# Fbxl20, F-box/LRR-repeat protein 20, Rattus norvegicus

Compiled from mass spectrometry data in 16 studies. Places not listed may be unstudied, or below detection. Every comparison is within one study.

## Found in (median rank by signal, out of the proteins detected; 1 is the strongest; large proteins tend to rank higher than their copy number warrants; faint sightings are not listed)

nucleus accumbens | no. 2300 of 4600 (1 study)
medial prefrontal cortex | no. 2400 of 4500 (1 study)
atrial cardiomyocytes | no. 2600 of 4400 (1 study)
bone marrow mesenchymal stromal cells | no. 3600 of 7300 (1 study)
lung | no. 3700 of 7600 (2 studies, 3200 to 4100)
hippocampus | no. 3500 of 6800 (4 studies, 2000 to 4000)
heart | no. 4000 of 6700 (1 study)
glomerulus | no. 4000 of 6200 (1 study)
NR8383 cells | no. 3900 of 6000 (1 study)
spinal cord | no. 4300 of 6600 (3 studies, 2500 to 4600)
frontal cortex | no. 4400 of 6700 (1 study)
INS-1E cells | no. 5600 of 10000 (1 study)

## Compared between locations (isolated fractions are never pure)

cytoplasm vs total lysate, in Rattus norvegicus INS-1E cells: 3.9-fold lower (n=3)
membrane fraction vs total lysate, in Rattus norvegicus INS-1E cells: 1.5-fold higher (n=3)
nucleus vs total lysate, in Rattus norvegicus INS-1E cells: 1.6-fold higher (n=3)